## aegA – Putative oxidoreductase AegA, Escherichia coli

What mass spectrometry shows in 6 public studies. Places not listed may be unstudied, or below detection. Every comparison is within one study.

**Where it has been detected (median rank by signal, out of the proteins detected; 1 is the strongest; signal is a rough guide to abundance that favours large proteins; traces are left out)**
  cultured cells | no. 1200 of 2200 (3 studies, 1200 to 1400)

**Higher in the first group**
  Escherichia coli ATCC 25922 grown to early stationary phase in Mueller-Hinton broth | nitroxoline-resistant mutant M1 vs wild type | quantified only in resistant mutant M1 (n=4)
  Escherichia coli ATCC 25922 grown to early stationary phase in Mueller-Hinton broth | nitroxoline-resistant mutant M7 vs wild type | quantified only in resistant mutant M7 (n=4)
  Escherichia coli BW25113 cells grown anaerobically in LB with nitrate | tusA deletion vs wild type | quantified only in ΔtusA (n=3)

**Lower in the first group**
  Escherichia coli clinical strain MS14384 cells | human serum vs RPMI medium, 2 h | 4.1-fold (n=6)
  uropathogenic Escherichia coli CFT073 cells grown in MOPS glucose minimal medium | fur deletion vs wild type, anaerobic growth | 2.8-fold (n=3)
  uropathogenic Escherichia coli CFT073 cells grown in MOPS glucose minimal medium | aerobic vs anaerobic growth, wild type | 670-fold (n=3)
  Escherichia coli K-12 MG1655 cells grown in MOPS glucose minimal medium | fur deletion vs wild type, anaerobic growth | 8.5-fold (n=3)
  Escherichia coli K-12 MG1655 cells grown in MOPS glucose minimal medium | aerobic vs anaerobic growth, wild type | 16-fold (n=3)